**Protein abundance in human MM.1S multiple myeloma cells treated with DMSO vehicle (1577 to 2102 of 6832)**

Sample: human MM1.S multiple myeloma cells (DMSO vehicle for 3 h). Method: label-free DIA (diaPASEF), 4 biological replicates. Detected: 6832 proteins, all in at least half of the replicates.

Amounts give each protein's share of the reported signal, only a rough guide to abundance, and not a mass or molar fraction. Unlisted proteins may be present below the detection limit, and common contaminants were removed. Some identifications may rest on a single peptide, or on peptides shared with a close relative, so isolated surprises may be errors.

| rank | gene name | abundance (ppm) |
| --- | --- | --- |
| 1577 | TACC1 | 120 |
| 1578 | NEDD8 | 120 |
| 1579 | SUPV3L1 | 120 |
| 1580 | UCHL3 | 120 |
| 1581 | CHORDC1 | 120 |
| 1582 | COX6C | 110 |
| 1583 | KPNA4 | 110 |
| 1584 | ACBD3 | 110 |
| 1585 | CAST | 110 |
| 1586 | NUDT2 | 110 |
| 1587 | SHC1 | 110 |
| 1588 | DYNLL2 | 110 |
| 1589 | RASA2 | 110 |
| 1590 | ENSA | 110 |
| 1591 | SREK1 | 110 |
| 1592 | RRN3 | 110 |
| 1593 | ADI1 | 110 |
| 1594 | TMOD3 | 110 |
| 1595 | LANCL1 | 110 |
| 1596 | MRPL23 | 110 |
| 1597 | POLR2H | 110 |
| 1598 | ECH1 | 110 |
| 1599 | OPA1 | 110 |
| 1600 | TRAPPC3 | 110 |
| 1601 | PAF1 | 110 |
| 1602 | SFRP2 | 110 |
| 1603 | NAA10 | 110 |
| 1604 | GNAI3 | 110 |
| 1605 | IFIH1 | 110 |
| 1606 | RTRAF | 110 |
| 1607 | SF3A2 | 110 |
| 1608 | BTF3L4 | 110 |
| 1609 | GLA | 110 |
| 1610 | MRPS22 | 110 |
| 1611 | OCIAD1 | 110 |
| 1612 | UBL5 | 110 |
| 1613 | STK4 | 110 |
| 1614 | UBXN7 | 110 |
| 1615 | PDXDC1 | 110 |
| 1616 | DDX27 | 110 |
| 1617 | AGMAT | 110 |
| 1618 | SLC35B2 | 110 |
| 1619 | LETM1 | 110 |
| 1620 | EHD4 | 110 |
| 1621 | ZC3H11A | 110 |
| 1622 | SRSF11 | 110 |
| 1623 | FAM136A | 110 |
| 1624 | NELFCD | 110 |
| 1625 | RPA2 | 110 |
| 1626 | DCTPP1 | 110 |
| 1627 | DPY19L1 | 110 |
| 1628 | TIPRL | 110 |
| 1629 | NELFE | 110 |
| 1630 | BOP1 | 110 |
| 1631 | NAPG | 110 |
| 1632 | PLD3 | 110 |
| 1633 | TNPO3 | 110 |
| 1634 | MEF2C | 110 |
| 1635 | SEC24D | 110 |
| 1636 | VCPKMT | 110 |
| 1637 | HSPA14 | 110 |
| 1638 | NUP88 | 110 |
| 1639 | DYNC1LI1 | 110 |
| 1640 | AP2B1 | 110 |
| 1641 | HP1BP3 | 110 |
| 1642 | PHAX | 110 |
| 1643 | UQCR10 | 110 |
| 1644 | EPS15 | 110 |
| 1645 | FAM3C | 110 |
| 1646 | SNX19 | 110 |
| 1647 | SEC23IP | 110 |
| 1648 | TMEM167A | 110 |
| 1649 | RIC8A | 110 |
| 1650 | TK1 | 110 |
| 1651 | PLP2 | 110 |
| 1652 | ERO1A | 110 |
| 1653 | COPS2 | 110 |
| 1654 | SUGT1 | 110 |
| 1655 | MAPRE3 | 110 |
| 1656 | ABCF2 | 110 |
| 1657 | TTC1 | 110 |
| 1658 | NIF3L1 | 110 |
| 1659 | BAG1 | 110 |
| 1660 | FLOT2 | 110 |
| 1661 | FAM50B | 110 |
| 1662 | UBFD1 | 110 |
| 1663 | NUP107 | 110 |
| 1664 | LAMTOR2 | 110 |
| 1665 | ARL8B | 110 |
| 1666 | GCA | 110 |
| 1667 | THOC3 | 110 |
| 1668 | NFKB1 | 110 |
| 1669 | FAM50A | 110 |
| 1670 | ARGLU1 | 110 |
| 1671 | PNPT1 | 110 |
| 1672 | PPP6C | 110 |
| 1673 | NUP98 | 110 |
| 1674 | THOC1 | 110 |
| 1675 | MIX23 | 110 |
| 1676 | TARS2 | 100 |
| 1677 | NUP153 | 100 |
| 1678 | NPC2 | 100 |
| 1679 | CIAO1 | 100 |
| 1680 | CUL4B | 100 |
| 1681 | RRP1 | 100 |
| 1682 | EIF2B1 | 100 |
| 1683 | WDR77 | 100 |
| 1684 | UBA5 | 100 |
| 1685 | CTNNBL1 | 100 |
| 1686 | MRPL9 | 100 |
| 1687 | VPS13C | 100 |
| 1688 | CPSF1 | 100 |
| 1689 | ACO1 | 100 |
| 1690 | DDX19A | 100 |
| 1691 | DDAH1 | 100 |
| 1692 | IPO9 | 100 |
| 1693 | MRPL53 | 100 |
| 1694 | MMUT | 100 |
| 1695 | UNC45A | 100 |
| 1696 | BCCIP | 100 |
| 1697 | MRPS18A | 100 |
| 1698 | ACTA1 | 100 |
| 1699 | XPNPEP1 | 100 |
| 1700 | ZPR1 | 100 |
| 1701 | COPS5 | 100 |
| 1702 | TPMT | 100 |
| 1703 | CDK11B | 100 |
| 1704 | KPNA2 | 100 |
| 1705 | PYCARD | 100 |
| 1706 | PNPO | 100 |
| 1707 | MRPS18B | 100 |
| 1708 | TRMT2A | 100 |
| 1709 | UTP14A | 100 |
| 1710 | ATAD1 | 100 |
| 1711 | TBL3 | 100 |
| 1712 | PDE12 | 100 |
| 1713 | HSPB1 | 100 |
| 1714 | WDR5 | 100 |
| 1715 | STK24 | 100 |
| 1716 | NCSTN | 100 |
| 1717 | ABCE1 | 100 |
| 1718 | PRKACB | 100 |
| 1719 | CUL1 | 100 |
| 1720 | NDUFV3 | 100 |
| 1721 | EXOSC3 | 100 |
| 1722 | BCAS2 | 100 |
| 1723 | H1-2 | 100 |
| 1724 | SMARCA2 | 100 |
| 1725 | CDK11A | 100 |
| 1726 | NME2P1 | 100 |
| 1727 | SCCPDH | 100 |
| 1728 | ANKRD17 | 100 |
| 1729 | CPSF4 | 100 |
| 1730 | APOO | 100 |
| 1731 | MRPS2 | 100 |
| 1732 | PPP2CA | 100 |
| 1733 | ABRACL | 100 |
| 1734 | CCS | 100 |
| 1735 | ACYP2 | 100 |
| 1736 | HLA-DRA | 99 |
| 1737 | FAHD1 | 99 |
| 1738 | SOD2 | 99 |
| 1739 | NDUFB9 | 99 |
| 1740 | ELOC | 99 |
| 1741 | UBE2L6 | 99 |
| 1742 | DOCK2 | 99 |
| 1743 | TRIR | 99 |
| 1744 | SNX17 | 99 |
| 1745 | LZTFL1 | 99 |
| 1746 | RBM10 | 99 |
| 1747 | WARS1 | 99 |
| 1748 | MAGOH | 99 |
| 1749 | RBM26 | 99 |
| 1750 | SNAP29 | 99 |
| 1751 | CSNK2A1 | 98 |
| 1752 | UBAP2 | 98 |
| 1753 | CUL3 | 98 |
| 1754 | APPL1 | 98 |
| 1755 | C11orf98 | 98 |
| 1756 | IFI35 | 98 |
| 1757 | TMED5 | 98 |
| 1758 | TSNAX | 98 |
| 1759 | NFATC2IP | 98 |
| 1760 | ADK | 98 |
| 1761 | BID | 98 |
| 1762 | LARP4B | 98 |
| 1763 | LZIC | 98 |
| 1764 | BCL2L1 | 98 |
| 1765 | SNAPIN | 98 |
| 1766 | LACTB2 | 97 |
| 1767 | PCMT1 | 97 |
| 1768 | OGFR | 97 |
| 1769 | POLR2C | 97 |
| 1770 | PWP1 | 97 |
| 1771 | ERGIC3 | 97 |
| 1772 | IWS1 | 97 |
| 1773 | TMEM63A | 97 |
| 1774 | LMTK3 | 97 |
| 1775 | ERLIN2 | 97 |
| 1776 | MMTAG2 | 97 |
| 1777 | PSMD10 | 97 |
| 1778 | GIGYF2 | 97 |
| 1779 | MAK16 | 97 |
| 1780 | CDKN2AIP | 97 |
| 1781 | MRPL43 | 96 |
| 1782 | GTF2B | 96 |
| 1783 | POLR2A | 96 |
| 1784 | SMARCA5 | 96 |
| 1785 | CDK5RAP3 | 96 |
| 1786 | POLR1C | 96 |
| 1787 | SPRYD4 | 96 |
| 1788 | PAAF1 | 96 |
| 1789 | TOMM20 | 96 |
| 1790 | RAB3GAP2 | 96 |
| 1791 | CCDC9 | 96 |
| 1792 | TBL2 | 96 |
| 1793 | CPT1A | 96 |
| 1794 | SEC24A | 96 |
| 1795 | NDUFB3 | 96 |
| 1796 | NUP54 | 96 |
| 1797 | FAHD2A | 96 |
| 1798 | SMC2 | 95 |
| 1799 | MRPL14 | 95 |
| 1800 | GRHPR | 95 |
| 1801 | CERS2 | 95 |
| 1802 | MPST | 95 |
| 1803 | EIF5 | 95 |
| 1804 | SH3GL1 | 95 |
| 1805 | FAM120A | 95 |
| 1806 | SBDS | 95 |
| 1807 | UBE2G1 | 95 |
| 1808 | SART1 | 94 |
| 1809 | MRPL10 | 94 |
| 1810 | LNPEP | 94 |
| 1811 | GYS1 | 94 |
| 1812 | MRPL15 | 94 |
| 1813 | IFT25 | 94 |
| 1814 | CHMP5 | 94 |
| 1815 | IRF3 | 94 |
| 1816 | CAPN2 | 94 |
| 1817 | AASDHPPT | 94 |
| 1818 | GORASP2 | 94 |
| 1819 | TMCO1 | 94 |
| 1820 | RFC2 | 94 |
| 1821 | COX7C | 94 |
| 1822 | STAT1 | 94 |
| 1823 | CYFIP2 | 94 |
| 1824 | RNMT | 93 |
| 1825 | RTF1 | 93 |
| 1826 | RRP9 | 93 |
| 1827 | FAF2 | 93 |
| 1828 | CMBL | 93 |
| 1829 | SMARCB1 | 93 |
| 1830 | ARHGAP4 | 93 |
| 1831 | DR1 | 92 |
| 1832 | CD28 | 92 |
| 1833 | IPO4 | 92 |
| 1834 | DHCR7 | 92 |
| 1835 | MOB1B/MOB1A | 92 |
| 1836 | RTF2 | 92 |
| 1837 | CCAR1 | 92 |
| 1838 | VEZT | 92 |
| 1839 | SRP54 | 92 |
| 1840 | PTPN1 | 92 |
| 1841 | CEPT1 | 92 |
| 1842 | BTF3 | 92 |
| 1843 | MRPL44 | 92 |
| 1844 | PGAM5 | 92 |
| 1845 | CYFIP1 | 92 |
| 1846 | ABHD14B | 92 |
| 1847 | MRPL2 | 91 |
| 1848 | DCTN1 | 91 |
| 1849 | NDUFS4 | 91 |
| 1850 | YME1L1 | 91 |
| 1851 | BUD13 | 91 |
| 1852 | RNF40 | 91 |
| 1853 | PDHX | 91 |
| 1854 | PDF | 91 |
| 1855 | TMEM43 | 91 |
| 1856 | RNASEH2C | 91 |
| 1857 | UBXN11 | 91 |
| 1858 | NIPSNAP1 | 91 |
| 1859 | CISD1 | 91 |
| 1860 | MRPS6 | 91 |
| 1861 | MRPL11 | 91 |
| 1862 | MAPK3 | 91 |
| 1863 | MRPL22 | 90 |
| 1864 | ACTR1B | 90 |
| 1865 | ALDH6A1 | 90 |
| 1866 | ANAPC1 | 90 |
| 1867 | POGLUT2 | 90 |
| 1868 | PPCS | 90 |
| 1869 | MPC2 | 90 |
| 1870 | SH3GLB1 | 90 |
| 1871 | SRSF4 | 90 |
| 1872 | XPOT | 90 |
| 1873 | PITHD1 | 90 |
| 1874 | MGST3 | 90 |
| 1875 | POMP | 90 |
| 1876 | HEMGN | 90 |
| 1877 | WASF3 | 90 |
| 1878 | NOP10 | 90 |
| 1879 | RBBP5 | 89 |
| 1880 | TMEM70 | 89 |
| 1881 | SMNDC1 | 89 |
| 1882 | DDX47 | 89 |
| 1883 | DES | 89 |
| 1884 | MRPL3 | 89 |
| 1885 | RER1 | 89 |
| 1886 | IRF2BPL | 89 |
| 1887 | NT5DC1 | 89 |
| 1888 | HACD3 | 89 |
| 1889 | MAPRE2 | 89 |
| 1890 | PDCD7 | 89 |
| 1891 | EXOSC5 | 88 |
| 1892 | EFHD2 | 88 |
| 1893 | MYH10 | 88 |
| 1894 | MTAP | 88 |
| 1895 | OSBP | 88 |
| 1896 | TRIP10 | 88 |
| 1897 | NDUFA9 | 88 |
| 1898 | PRPF31 | 88 |
| 1899 | PPP4C | 88 |
| 1900 | NDRG1 | 88 |
| 1901 | PPIL1 | 88 |
| 1902 | SUCLA2 | 88 |
| 1903 | NOP2 | 88 |
| 1904 | ESYT1 | 88 |
| 1905 | CD320 | 88 |
| 1906 | GATAD2B | 88 |
| 1907 | SUPT4H1 | 88 |
| 1908 | PRPF38A | 88 |
| 1909 | POLA1 | 88 |
| 1910 | NUDT19 | 88 |
| 1911 | UBR4 | 87 |
| 1912 | ACSL3 | 87 |
| 1913 | LIG3 | 87 |
| 1914 | CHMP4A | 87 |
| 1915 | ZNF706 | 87 |
| 1916 | TSR1 | 87 |
| 1917 | ARFGAP1 | 87 |
| 1918 | TM9SF3 | 87 |
| 1919 | PTRHD1 | 87 |
| 1920 | LSM2 | 87 |
| 1921 | POLR2E | 87 |
| 1922 | AP2M1 | 87 |
| 1923 | TOP1 | 86 |
| 1924 | PRMT5 | 86 |
| 1925 | MEMO1 | 86 |
| 1926 | KIF11 | 86 |
| 1927 | ALDH16A1 | 86 |
| 1928 | GIT2 | 86 |
| 1929 | VAT1 | 86 |
| 1930 | NELFB | 86 |
| 1931 | CALM1/CALM2/CALM3 | 86 |
| 1932 | VPS37B | 86 |
| 1933 | MAP2K2 | 86 |
| 1934 | SPC25 | 86 |
| 1935 | GNB1L | 86 |
| 1936 | CPSF2 | 86 |
| 1937 | TOMM34 | 85 |
| 1938 | AP3D1 | 85 |
| 1939 | RHOT1 | 85 |
| 1940 | KPNA1 | 85 |
| 1941 | PLAA | 85 |
| 1942 | CEND1 | 85 |
| 1943 | INPP4A | 85 |
| 1944 | G3BP2 | 85 |
| 1945 | SELENOF | 85 |
| 1946 | VPS4A | 85 |
| 1947 | MTREX | 85 |
| 1948 | AFG2A | 85 |
| 1949 | POLD1 | 85 |
| 1950 | KGD4 | 85 |
| 1951 | RAB8A | 85 |
| 1952 | IRF5 | 85 |
| 1953 | SELENOH | 85 |
| 1954 | RAB30 | 85 |
| 1955 | CHAF1A | 85 |
| 1956 | DCUN1D1 | 85 |
| 1957 | ARHGAP30 | 85 |
| 1958 | LARP1 | 84 |
| 1959 | AP2A2 | 84 |
| 1960 | VKORC1L1 | 84 |
| 1961 | DOHH | 84 |
| 1962 | AUP1 | 84 |
| 1963 | PUDP | 84 |
| 1964 | SEC63 | 84 |
| 1965 | DPP9 | 84 |
| 1966 | MGAT1 | 84 |
| 1967 | ECHDC1 | 84 |
| 1968 | ABCF3 | 84 |
| 1969 | AKT2 | 84 |
| 1970 | ESF1 | 84 |
| 1971 | ACSS3 | 84 |
| 1972 | EHD1 | 84 |
| 1973 | CLPB | 84 |
| 1974 | FNTA | 84 |
| 1975 | GABPA | 84 |
| 1976 | ICAM1 | 84 |
| 1977 | GBF1 | 84 |
| 1978 | IKZF3 | 84 |
| 1979 | EXOSC1 | 84 |
| 1980 | RMDN3 | 84 |
| 1981 | ATP6V1H | 83 |
| 1982 | PIGK | 83 |
| 1983 | PWP2 | 83 |
| 1984 | LIMD1 | 83 |
| 1985 | APOBEC3C | 83 |
| 1986 | SLC35A4 | 83 |
| 1987 | DNAJC11 | 83 |
| 1988 | ADA2 | 83 |
| 1989 | SMCHD1 | 83 |
| 1990 | SEC16A | 83 |
| 1991 | NEK7 | 83 |
| 1992 | FAM98A | 83 |
| 1993 | CLUH | 83 |
| 1994 | LY9 | 83 |
| 1995 | ARMCX3 | 83 |
| 1996 | LPCAT1 | 83 |
| 1997 | PYM1 | 83 |
| 1998 | GBA1 | 83 |
| 1999 | RBM22 | 83 |
| 2000 | CLTB | 83 |
| 2001 | IK | 83 |
| 2002 | CD53 | 82 |
| 2003 | ABR | 82 |
| 2004 | ALDOC | 82 |
| 2005 | CD38 | 82 |
| 2006 | SELENOT | 82 |
| 2007 | CHCHD7 | 82 |
| 2008 | RAB27A | 82 |
| 2009 | RAB1B | 82 |
| 2010 | ADD3 | 82 |
| 2011 | AP3S2 | 82 |
| 2012 | ATP6V0A1 | 82 |
| 2013 | YTHDF3 | 82 |
| 2014 | RBM42 | 81 |
| 2015 | AP1S2 | 81 |
| 2016 | IPO8 | 81 |
| 2017 | UNG | 81 |
| 2018 | WDR33 | 81 |
| 2019 | CTR9 | 81 |
| 2020 | CDK2 | 81 |
| 2021 | PSAT1 | 81 |
| 2022 | BLVRB | 81 |
| 2023 | BANF1 | 81 |
| 2024 | HINT2 | 81 |
| 2025 | LAS1L | 81 |
| 2026 | BAK1 | 81 |
| 2027 | FLI1 | 81 |
| 2028 | HUWE1 | 81 |
| 2029 | NIPSNAP3A | 81 |
| 2030 | MOB4 | 81 |
| 2031 | AARSD1 | 81 |
| 2032 | OGT | 81 |
| 2033 | ITGA4 | 80 |
| 2034 | UAP1 | 80 |
| 2035 | MRPL48 | 80 |
| 2036 | SPATS2 | 80 |
| 2037 | METAP2 | 80 |
| 2038 | TAP1 | 80 |
| 2039 | EXOSC9 | 80 |
| 2040 | CDK6 | 80 |
| 2041 | TSN | 80 |
| 2042 | CLPTM1 | 80 |
| 2043 | ASAH1 | 80 |
| 2044 | NDUFA11 | 80 |
| 2045 | OAS2 | 80 |
| 2046 | PES1 | 80 |
| 2047 | GM2A | 80 |
| 2048 | MYO18A | 80 |
| 2049 | MRPS10 | 80 |
| 2050 | SLK | 80 |
| 2051 | YTHDF1 | 80 |
| 2052 | CASP1 | 80 |
| 2053 | TUBB4A | 80 |
| 2054 | HTRA2 | 80 |
| 2055 | RELA | 79 |
| 2056 | RCN2 | 79 |
| 2057 | ABHD10 | 79 |
| 2058 | RHOG | 79 |
| 2059 | COQ8A | 79 |
| 2060 | MACF1 | 79 |
| 2061 | LRBA | 79 |
| 2062 | ST14 | 79 |
| 2063 | DBI | 79 |
| 2064 | CAPNS1 | 79 |
| 2065 | CASP2 | 79 |
| 2066 | FLAD1 | 79 |
| 2067 | NGLY1 | 79 |
| 2068 | TRADD | 79 |
| 2069 | RAP1GDS1 | 79 |
| 2070 | MTDH | 78 |
| 2071 | PALS2 | 78 |
| 2072 | SEH1L | 78 |
| 2073 | SLC4A1AP | 78 |
| 2074 | MTX2 | 78 |
| 2075 | PLCH1 | 78 |
| 2076 | CBLL1 | 78 |
| 2077 | RBM38 | 78 |
| 2078 | PIGS | 78 |
| 2079 | COA7 | 78 |
| 2080 | HEBP1 | 78 |
| 2081 | LSG1 | 78 |
| 2082 | FTSJ3 | 78 |
| 2083 | HMOX2 | 78 |
| 2084 | CNOT1 | 78 |
| 2085 | NFKB2 | 78 |
| 2086 | VAMP8 | 78 |
| 2087 | MRPL34 | 78 |
| 2088 | CMC1 | 78 |
| 2089 | STAMBP | 77 |
| 2090 | CGGBP1 | 77 |
| 2091 | MRPS27 | 77 |
| 2092 | NSDHL | 77 |
| 2093 | DCAF8 | 77 |
| 2094 | ATL3 | 77 |
| 2095 | SEC61G | 77 |
| 2096 | NTMT1 | 77 |
| 2097 | MAGT1 | 77 |
| 2098 | PNKP | 77 |
| 2099 | USP39 | 77 |
| 2100 | SRP19 | 77 |
| 2101 | ADD1 | 77 |
| 2102 | MRPS25 | 77 |